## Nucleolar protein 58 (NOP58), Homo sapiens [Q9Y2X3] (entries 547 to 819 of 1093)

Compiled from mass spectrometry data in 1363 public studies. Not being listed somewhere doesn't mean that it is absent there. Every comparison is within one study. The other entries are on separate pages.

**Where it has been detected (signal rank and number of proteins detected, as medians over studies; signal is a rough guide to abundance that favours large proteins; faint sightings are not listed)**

VL-17A cells [#1300 of 6100 (1 study)]
gastric tumor tissue immune cells [#660 of 1600 (1 study)]
HPAC cells [#810 of 2400 (3 studies, 510 to 830)]
breast [#1100 of 4200 (4 studies, 750 to 1700)]
jejunal enterocytes [#1300 of 6200 (1 study)]
Huh7 cells (Homo sapiens with Dengue virus) [#700 of 1800 (1 study)]
fibroblasts [#1200 of 5700 (6 studies, 670 to 2300)]
microglia [#1400 of 7200 (1 study)]
colorectal tumor [#1100 of 4000 (5 studies, 780 to 1700)]
HFFF2 cells [#1400 of 6700 (1 study)]
A431 cells [#1300 of 6200 (4 studies, 860 to 1600)]
skeletal muscle myotubes [#970 of 3400 (2 studies, 540 to 1400)]
monocytes [#900 of 2900 (4 studies, 770 to 1500)]
keratinocytes [#1100 of 4100 (6 studies, 360 to 1500)]
ovary [#1000 of 3600 (2 studies, 770 to 1200)]
bone marrow mesenchymal stem cells [#1200 of 5500 (2 studies, 1200 to 1300)]
LN-229 cells [#740 of 2000 (2 studies, 550 to 940)]
intracellular in epithelial cells (Pseudomonas aeruginosa with Homo sapiens) [#1100 of 4200 (1 study)]
VM-Cub-1 cells [#830 of 2400 (1 study)]
DKFZ-BT66 cells [#1300 of 5700 (1 study)]
PL45 cells [#850 of 2500 (1 study)]
SaOS-2 cells [#1300 of 5400 (2 studies, 1100 to 1400)]
induced neurons [#1300 of 5900 (5 studies, 890 to 2200)]
aortic endothelial cells [#1300 of 6100 (2 studies, 900 to 1800)]
BeWo b30 cells [#1100 of 4000 (1 study)]
UPMM2 cells [#940 of 3000 (1 study)]
Capan-2 cells [#850 of 2400 (3 studies, 530 to 1000)]
skin dermal-epidermal junction [#520 of 920 (1 study)]
C-33 A cells [#640 of 1400 (1 study)]
teratoma [#1000 of 3400 (1 study)]
adipocytes [#970 of 3000 (1 study)]
1411H cells [#800 of 2100 (1 study)]
intestinal organoid monolayers (Homo sapiens with microbial community) [#1400 of 6300 (1 study)]
intestinal organoids [#610 of 1200 (2 studies, 330 to 890)]
brain microvascular endothelial cells [#1200 of 4900 (5 studies, 890 to 1300)]
BT-474 cells [#1400 of 5800 (4 studies, 770 to 1900)]
low-density neutrophils [#1000 of 3200 (1 study)]
chorionic villi [#700 of 1500 (1 study)]
oral squamous cell carcinoma [#1200 of 4600 (1 study)]
AC16 cells [#1500 of 6500 (2 studies, 620 to 2300)]
CHME3 cells [#1100 of 3800 (1 study)]
kidney tubulointerstitium [#1500 of 6800 (1 study)]
dental pulp stem cells [#1200 of 4400 (1 study)]
embryo [#630 of 1200 (1 study)]
middle temporal gyrus [#1100 of 3200 (1 study)]
ascending colon [#880 of 2300 (1 study)]
gastric tumor tissue [#720 of 1500 (1 study)]
pleura [#1400 of 5500 (1 study)]
epidermis [#890 of 2300 (3 studies, 620 to 970)]
GSC456 glioblastoma stem cells [#1600 of 7000 (1 study)]
pancreas [#1300 of 4500 (5 studies, 460 to 1400)]
head and neck squamous cell carcinoma tumor [#1800 of 9200 (1 study)]
tonsil [#1100 of 3600 (2 studies, 890 to 1400)]
testis [#1200 of 3900 (2 studies, 1000 to 1300)]
RMG-1 cells [#950 of 2500 (1 study)]
fibroblasts (Homo sapiens with Murine respirovirus) [#1600 of 7300 (1 study)]
HFF-1 cells [#1300 of 4700 (4 studies, 700 to 2200)]
luminal progenitor cells [#1400 of 5800 (1 study)]
Ishikawa cells [#1400 of 5400 (2 studies, 1200 to 1600)]
neural stem cell spheroids [#990 of 2600 (1 study)]
vertebra bone marrow [#1400 of 5400 (1 study)]
endometrium [#1200 of 4000 (1 study)]
skin mast cells [#1000 of 2900 (1 study)]
thyroid gland [#1200 of 4100 (2 studies, 1100 to 1400)]
pancreatic duct-like organoids [#1400 of 5200 (2 studies, 1100 to 1700)]
exocrine pancreas parenchyma [#960 of 2500 (1 study)]
brown adipocytes [#1100 of 3100 (1 study)]
H226 cells [#1100 of 3100 (1 study)]
Huh7 cells (Homo sapiens with Zika virus) [#840 of 1800 (1 study)]
placental villi (Homo sapiens with Zika virus) [#1100 of 3200 (1 study)]
placenta barrier model [#1700 of 7000 (1 study)]
pancreatic tumor [#1400 of 5100 (4 studies, 720 to 1700)]
colon mucosa [#1200 of 3700 (4 studies, 990 to 1800)]
glioblastoma cells [#1600 of 6400 (5 studies, 770 to 2900)]
Hs 766T cells [#980 of 2400 (2 studies, 930 to 1000)]
bile duct [#1400 of 4600 (1 study)]
lung [#1200 of 3400 (9 studies, middle half 900 to 1600)]
dermal lymphatic endothelial cells [#1400 of 4600 (1 study)]
melanoma [#1700 of 7300 (3 studies, 1100 to 2700)]
T24 cells [#1300 of 4400 (4 studies, 690 to 1700)]
pancreatic ductal adenocarcinoma cells [#770 of 1400 (1 study)]
Tig120 fibroblasts [#1200 of 3500 (1 study)]
sensorimotor cortex [#1200 of 3200 (1 study)]
ReN-derived astrocytes [#1000 of 2300 (1 study)]
stem cell-derived cardiomyocyte aggregates [#1300 of 4000 (1 study)]
KCNR cells [#1900 of 8700 (1 study)]
myoblasts (Homo sapiens with Zika virus) [#1200 of 3300 (1 study)]
adipose tissue mast cells [#1100 of 3000 (1 study)]
skin [#1200 of 3400 (10 studies, middle half 1100 to 1400)]
cardiac fibroblasts [#1200 of 3200 (2 studies, 940 to 1400)]
hepatocytes [#1300 of 3500 (7 studies, 1000 to 1700)]
brain organoids (Homo sapiens with Oropouche virus) [#1500 of 5200 (1 study)]
pheochromocytoma cells [#1300 of 3600 (1 study)]
colon goblet cells [#1700 of 6800 (1 study)]
urinary bladder [#1200 of 3100 (2 studies, 760 to 1600)]
pelvis [#1600 of 5400 (1 study)]
pancreatic cancer cell lines [#1300 of 3500 (1 study)]
MUTZ-3 cells [#1400 of 4200 (1 study)]
SK-N-BE(2) cells [#1700 of 6600 (2 studies, 320 to 3200)]
myoblasts [#1300 of 3400 (1 study)]
CFPAC-1 cells [#1000 of 2200 (2 studies, 990 to 1000)]
iris [#1100 of 2800 (1 study)]
liver [#1500 of 4800 (18 studies, middle half 930 to 2100)]
placental villi [#1200 of 3200 (1 study)]
osteoblasts [#1800 of 7100 (1 study)]
astrocytes [#1400 of 4000 (3 studies, 790 to 1900)]
NCI-H292 cells [#980 of 2000 (1 study)]
skin fibroblasts [#1400 of 4400 (7 studies, 630 to 1700)]
bronchial epithelial cells (Homo sapiens with Severe acute respiratory syndrome-related coronavirus) [#1600 of 5400 (1 study)]
epidermis of skin equivalent [#1300 of 3700 (1 study)]
IMR-32 cells [#1200 of 3200 (1 study)]
pancreatic islets [#1500 of 4700 (3 studies, 1200 to 1600)]
HMEC-1 cells [#1300 of 3300 (1 study)]
monocyte-derived macrophages [#1700 of 5700 (6 studies, 600 to 2500)]
blood neutrophils [#1400 of 4000 (7 studies, 1200 to 1800)]
bronchial epithelial cells (Homo sapiens with Severe acute respiratory syndrome coronavirus 2) [#1600 of 5400 (1 study)]
brain [#1700 of 5700 (2 studies, 1400 to 1900)]
THP-1 cells (Homo sapiens with Mycobacterium marinum) [#1200 of 3100 (1 study)]
sonicate fluid [#1200 of 2700 (1 study)]
colon [#1500 of 4400 (6 studies, 1100 to 2900)]
K029A cells [#1800 of 6600 (1 study)]
olfactory mucosa [#1300 of 3300 (1 study)]
primary hepatocytes [#1700 of 5400 (2 studies, 1300 to 2000)]
patient-derived glioblastoma cells [#1400 of 4100 (1 study)]
bone marrow stromal stem cells [#1400 of 3700 (1 study)]
coronary artery smooth muscle cells [#1400 of 3600 (2 studies, 1200 to 1500)]
esophagus [#1200 of 2800 (6 studies, 580 to 1800)]
differentiated SH-SY5Y cells [#830 of 1300 (1 study)]
colon submucosa/wall [#1300 of 3000 (1 study)]
olfactory neuroepithelial cells [#1200 of 2900 (1 study)]
iPSC-derived neural stem cells (Homo sapiens with Zika virus) [#890 of 1500 (1 study)]
ileum [#1400 of 3500 (1 study)]
QH cells [#1400 of 3500 (1 study)]
subcutaneous adipose tissue [#1600 of 4800 (2 studies, 490 to 2700)]
IMR-90 cells [#2000 of 7500 (1 study)]
stratum corneum [#1400 of 3500 (1 study)]
pancreatic β-like cell spheroids [#1100 of 2400 (1 study)]
differentiated neural progenitor cells [#1800 of 5900 (1 study)]
SCC61 cells [#1400 of 3300 (1 study)]
thoracic aorta [#1900 of 6800 (1 study)]
glioblastoma tumor [#1300 of 3100 (1 study)]
BT12 cells [#1200 of 2400 (1 study)]
HCA2 fibroblasts [#1100 of 2000 (1 study)]
iPSC-derived neural stem cells [#940 of 1500 (1 study)]
WI-38 cells [#1200 of 2500 (1 study)]
lymph node [#1100 of 2000 (1 study)]
carotid atherosclerotic plaque [#1600 of 4400 (1 study)]
myotubes [#1500 of 3700 (2 studies, 1100 to 1900)]
anterior lens capsule [#1800 of 5500 (1 study)]
esophageal epithelium [#1200 of 2500 (1 study)]
proximal colon [#980 of 1600 (1 study)]
nasal mucosa [#1600 of 4000 (1 study)]
MDA-MB-436 cells [#1000 of 1600 (1 study)]
kidney [#1600 of 3900 (5 studies, 960 to 2100)]
high-grade glioma [#1500 of 3500 (2 studies, 960 to 2000)]
prostate tumor orthograft (Homo sapiens with Mus musculus) [#1300 of 2700 (1 study)]
Huh7 cells (Homo sapiens with Poliovirus) [#1100 of 1800 (1 study)]
distal colon [#1000 of 1600 (1 study)]
neutrophils [#1400 of 3100 (4 studies, 1300 to 1700)]
pelvis bone marrow [#1900 of 5500 (1 study)]
nasal epithelium ALI culture (Homo sapiens with Severe acute respiratory syndrome coronavirus 2) [#1700 of 4300 (1 study)]
monocyte-derived dendritic cells [#1200 of 2100 (1 study)]
MAST109 cells [#2500 of 8700 (1 study)]
nasal epithelium ALI culture [#1700 of 4300 (1 study)]
iPSC-derived neural stem cells (Homo sapiens with Dengue virus) [#1000 of 1500 (1 study)]
cytotrophoblast progenitor cells [#1500 of 2900 (1 study)]
Huh-7 Lunet cells [#1400 of 2700 (1 study)]
H4 neuroglioma cells [#1600 of 3500 (1 study)]
adipose-derived stem cells [#1500 of 3100 (1 study)]
placenta [#1100 of 1600 (1 study)]
prefrontal cortex [#2600 of 8500 (1 study)]
alveolar type 2 epithelial cells [#1400 of 2600 (1 study)]
frontal lobe [#1500 of 3000 (1 study)]
cerebellum [#1700 of 3700 (4 studies, 990 to 2100)]
kidney cortex [#1700 of 3600 (2 studies, 460 to 2900)]
bone marrow mesenchymal progenitor cells [#1700 of 3500 (1 study)]
macrophages [#1700 of 3600 (2 studies, 950 to 2500)]
stem cell-derived islets [#2000 of 4700 (1 study)]
thyroid [#1300 of 2000 (2 studies)]
appendix [#1300 of 2000 (1 study)]
cultured adipocytes [#2200 of 6000 (1 study)]
hepatocyte spheroids [#1600 of 3200 (3 studies, 1300 to 1800)]
induced hepatocytes [#2200 of 5900 (1 study)]
soleus muscle [#1800 of 3600 (1 study)]
mesangial cells [#2400 of 6800 (1 study)]
KGN cells [#1900 of 4100 (3 studies, 990 to 2100)]
kidney tubules [#2100 of 5000 (1 study)]
RT-112 cells [#1500 of 2600 (2 studies, 1400 to 1700)]
visceral adipose tissue [#1500 of 2500 (1 study)]
Mast97 cells [#2900 of 8700 (1 study)]
spleen [#1800 of 3200 (1 study)]
mammary epithelial and breast cancer cell lines [#2000 of 4300 (1 study)]
adrenal medulla [#1500 of 2400 (1 study)]
iPSC-derived midbrain dopaminergic neurons [#2600 of 6800 (2 studies, 1500 to 3700)]
heart [#1900 of 3600 (2 studies, 830 to 3000)]
epithelial cells [#1700 of 2900 (1 study)]
MKN45 cells [#1600 of 2400 (1 study)]
vertebra [#2400 of 5700 (1 study)]
H1792 cells [#1800 of 2900 (1 study)]
BJ fibroblasts [#1700 of 2500 (1 study)]
2-cell embryo [#2600 of 6100 (1 study)]
HFE145 cells [#1600 of 2400 (1 study)]
hippocampal graft (Homo sapiens with Mus musculus) [#2900 of 7600 (1 study)]
skull [#2200 of 4200 (2 studies, 2000 to 2300)]
white matter [#2400 of 5200 (2 studies, 2400 to 2500)]
cartilage chondrocytes [#1900 of 3100 (1 study)]
SU-DIPGXIII cells [#1700 of 2600 (1 study)]
HFF-1 cells (Homo sapiens with Monkeypox virus) [#1900 of 3000 (1 study)]
mature monocyte-derived dendritic cells (Homo sapiens with human herpesvirus 1) [#2100 of 3800 (1 study)]
heart left ventricle [#2900 of 6800 (2 studies, 1700 to 4100)]
olfactory bulb [#2100 of 3300 (1 study)]
OE19 cells [#2100 of 3200 (1 study)]
myocardium [#2800 of 6000 (1 study)]
circulating osteoprogenitor cells [#2000 of 2900 (1 study)]
cerebral cortex [#2800 of 5600 (3 studies, 2400 to 3800)]
right atrial appendage [#2400 of 3900 (1 study)]
germinal vesicle oocytes [#3000 of 6000 (1 study)]
substantia nigra [#2700 of 5000 (2 studies, 2200 to 3200)]
temporal cortex [#2700 of 4800 (2 studies, 2700 to 2800)]
mature monocyte-derived dendritic cells (Homo sapiens with human herpesvirus 2) [#2500 of 3800 (1 study)]
left ventricle [#3300 of 6700 (2 studies, 2900 to 3700)]
rectal cancer [#2600 of 4000 (1 study)]
monocyte-derived mature dendritic cells (Homo sapiens with Human alphaherpesvirus 1) [#2500 of 3900 (1 study)]
interventricular septum [#3000 of 5400 (1 study)]
LX-2 cells [#3500 of 7300 (2 studies, 3200 to 3800)]
mature monocyte-derived dendritic cells [#2600 of 3800 (1 study)]
monocyte-derived mature dendritic cells (Homo sapiens with Human alphaherpesvirus 2) [#2600 of 3900 (1 study)]
brainstem [#2800 of 4000 (1 study)]
HCC1937 cells [#2800 of 4100 (1 study)]
left atrium [#3500 of 5300 (1 study)]
right atrium [#3600 of 5300 (1 study)]
CA1 region of hippocampus [#3700 of 5300 (1 study)]

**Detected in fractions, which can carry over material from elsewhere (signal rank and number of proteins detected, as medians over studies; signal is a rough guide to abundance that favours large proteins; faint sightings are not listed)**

HCT116 cells, nucleoli [#12 of 970 (1 study)]
KBM-7 cells, chromatin [#74 of 3200 (1 study)]
U2OS cells, chromatin [#86 of 3600 (2 studies, 75 to 97)]
foreskin fibroblasts, nucleus [#98 of 4500 (1 study)]
RPE1 cells, chromatin [#100 of 4600 (1 study)]
HEK293 cells, chromatin [#100 of 4500 (1 study)]
naive pluripotent stem cells, chromatin [#120 of 5600 (1 study)]
H1299 cells, nuclear inclusions [#100 of 3300 (1 study)]
ARH-77 cells, cell surface [#100 of 2500 (1 study)]
NCI-H358 tumoroids, extracellular matrix extract [#100 of 2500 (1 study)]
Huh7 cells, nucleus [#140 of 4200 (1 study)]
HCT116 cells, nucleus [#140 of 3100 (4 studies, 67 to 290)]
HAP1 cells, nucleus [#140 of 2400 (1 study)]
AMO-1 cells, cell surface [#160 of 2600 (3 studies, 84 to 180)]
RS4;11 cells, cell surface [#160 of 2600 (1 study)]
RPMI 8226 cells, cell surface [#170 of 2900 (2 studies, 150 to 190)]
HEK293 cells, Sarkosyl-soluble fraction [#180 of 3300 (1 study)]
MDA-MB-231 cells, nucleus [#230 of 4600 (1 study)]
L363 cells, cell surface [#200 of 3000 (1 study)]
HEK293F cells, nucleus [#280 of 5100 (1 study)]
EBV B lymphoblastoid cells, cell surface [#200 of 2700 (1 study)]
BV-173 cells, cell surface [#200 of 2500 (1 study)]
fibroblasts, nucleus [#320 of 6600 (1 study)]
fibroblasts, nucleus (Homo sapiens with Murine respirovirus) [#320 of 6600 (1 study)]
SU-DHL-5 cells, chromatin [#240 of 3400 (1 study)]
HEK293 cells, exported nanoparticle-condensate complexes [#210 of 2500 (1 study)]
pancreatic cancer cell lines, nucleus [#230 of 2800 (1 study)]
myeloma plasma cells, cell surface [#200 of 2000 (1 study)]
engineered vascular tissue, ECM-enriched extract (guanidine) [#390 of 7800 (1 study)]
REH cells, nucleus [#170 of 1400 (1 study)]
MIA PaCa-2 cells, membranes [#220 of 2300 (1 study)]
iPSC-derived cortical neurons, insoluble fraction [#260 of 3200 (1 study)]
SEM cells, cell surface [#230 of 2400 (1 study)]
iPSC-derived cardiac fibroblast matrix, decellularized extracellular matrix [#380 of 5700 (1 study)]
BEL-1 cells, cell surface [#240 of 2300 (1 study)]
BEAS-2B cells, nucleus [#320 of 3600 (1 study)]
HEK293 cells, nucleoplasm [#320 of 3400 (1 study)]
REH cells, cell surface [#270 of 2300 (1 study)]
U2OS cells, nucleus [#270 of 2300 (2 studies, 160 to 380)]
KOPN-8 cells, cell surface [#260 of 2100 (1 study)]
SUP-B15 cells, cell surface [#270 of 2300 (1 study)]